Tyrosine phosphosites in mouse primary CD4+ T cells 15 seconds after TCR cross-linking versus unstimulated

Short-term expanded mouse CD4+ T cells from lymph nodes and spleen were stimulated for 15 seconds by streptavidin cross-linking of biotinylated anti-CD3 and anti-CD4 antibodies, which engages the TCR complex together with its co-receptor and the associated kinase Lck. Phosphopeptides were enriched on TiO2 and then with an anti-phosphotyrosine antibody, and quantified by label-free mass spectrometry against unstimulated cells.

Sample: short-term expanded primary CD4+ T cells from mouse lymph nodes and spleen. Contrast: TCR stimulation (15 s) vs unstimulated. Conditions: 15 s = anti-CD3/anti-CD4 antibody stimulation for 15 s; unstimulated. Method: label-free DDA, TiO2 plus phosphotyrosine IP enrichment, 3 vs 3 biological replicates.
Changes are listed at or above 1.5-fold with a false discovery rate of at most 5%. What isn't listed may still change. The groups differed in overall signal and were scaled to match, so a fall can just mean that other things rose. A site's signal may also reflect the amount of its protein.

Of 76 phosphorylation sites compared, 11 were higher and 10 lower in “15 s” than in “unstimulated”.

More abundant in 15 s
Cbl Y672 (E3 ubiquitin-protein ligase CBL) [P22682]: 24×, 2/2 agree, q=0.003; Cd3e Y181 (T-cell surface glycoprotein CD3 epsilon chain) [P22646]: 16×, 3/3 agree, q=0.0007; Mapk3 Y205 (Mitogen-activated protein kinase 3) [Q63844]: 15×, 3/3 agree, q=0.01; Ubash3a Y9 (Ubiquitin-associated and SH3 domain-containing protein A) [Q3V3E1]: 15×, 2/2 agree, q=0.01; Cd247 Y142 (T-cell surface glycoprotein CD3 zeta chain) [P24161]: 12×, 3/3 agree, q=0.003; Cd3d Y149 (T-cell surface glycoprotein CD3 delta chain) [P04235]: 11×, 2/2 agree, q=0.01; Nck1 Y105 (SH2/SH3 adapter protein Nck1) [Q99M51]: 9.7×, 3/3 agree, q=0.02; Itk Y517 (Tyrosine-protein kinase ITK/TSK) [Q03526]: 8.7×, 2/2 agree, q=0.008; Inpp5d Y868 (Phosphatidylinositol 3,4,5-trisphosphate 5-phosphatase 1) [Q9ES52]: 4.4×, 3/3 agree, q=0.02; Ptpn6 Y536 (Tyrosine-protein phosphatase non-receptor type 6) [P29351]: 3×, 3/3 agree, q=0.03; Septin1 Y5 (Septin-1) [P42209]: 3×, 3/3 agree, q=0.02.

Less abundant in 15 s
Cfl1 S3 (Cofilin-1) [P18760]: 3.2×, 2/2 agree, q=0.03; Cd84 Y265 (SLAM family member 5) [Q18PI6]: 3×, 2/2 agree, q=0.03; Slamf6 Y319 (SLAM family member 6) [Q9ET39]: 3×, 2/2 agree, q=0.03; Skap1 Y142 (Src kinase-associated phosphoprotein 1) [Q3UUV5]: 1.9×, 3/3 agree, q=0.03; Gpx1 Y147 (Glutathione peroxidase 1) [P11352]: 1.9×, 3/3 agree, q=0.04; Snrnp70 Y126 (U1 small nuclear ribonucleoprotein 70 kDa) [Q62376]: 1.9×, 3/3 agree, q=0.05; Nfkb1 Y238 (Nuclear factor NF-kappa-B p105 subunit) [P25799]: 1.8×, 3/3 agree, q=0.05; Vasp Y39 (Vasodilator-stimulated phosphoprotein) [P70460]: 1.8×, 3/3 agree, q=0.03; Pgk1 Y196 (Phosphoglycerate kinase 1) [P09411]: 1.7×, 3/3 agree, q=0.04; Pag1 Y224 (Phosphoprotein associated with glycosphingolipid-enriched microdomains 1) [Q3U1F9]: 1.7×, 3/3 agree, q=0.04.

Within 15 seconds, sites on the CD3 epsilon, delta and zeta chains rise together with sites on Cbl, the phosphatase Ubash3a (STS-2), the kinase Itk and the activation-loop tyrosine of ERK1. Decreases are smaller and include Cofilin-1 S3, whose dephosphorylation activates cofilin, and sites on the SLAM-family receptors CD84 and SLAMF6. Large fold changes partly reflect sites that are barely detectable in resting cells.